## Glycine max LOC100778506 – Aconitate hydratase

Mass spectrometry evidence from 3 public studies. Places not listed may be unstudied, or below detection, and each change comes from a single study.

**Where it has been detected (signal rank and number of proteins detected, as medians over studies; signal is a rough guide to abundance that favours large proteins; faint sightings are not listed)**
- seed [no. 680 of 3500 (1 study)]
- alternative protein food [no. 1500 of 4300 (1 study)]

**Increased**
- Tetranychus urticae infestation (21 days) vs not infested — leaves of soybean plants (Glycine max) — quantified only in infested 21 days (n=3)